# Schizosaccharomyces pombe dps1 (Aspartate--tRNA ligase, cytoplasmic)

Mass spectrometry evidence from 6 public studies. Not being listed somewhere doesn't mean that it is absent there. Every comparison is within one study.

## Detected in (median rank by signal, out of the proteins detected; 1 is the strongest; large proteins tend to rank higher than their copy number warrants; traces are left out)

cultured cells  #220 of 1800 (4 studies, 160 to 360)

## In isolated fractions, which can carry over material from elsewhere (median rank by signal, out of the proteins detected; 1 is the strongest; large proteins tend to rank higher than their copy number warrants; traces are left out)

cultured cells, culture medium  #200 of 2800 (1 study)

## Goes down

phosphate-free medium for 8 h vs before starvation — Schizosaccharomyces pombe whole-cell lysates — 1.4-fold
phosphate-free medium for 12 h vs before starvation — Schizosaccharomyces pombe whole-cell lysates — 1.6-fold
phosphate-free medium for 24 h vs before starvation — Schizosaccharomyces pombe whole-cell lysates — 1.9-fold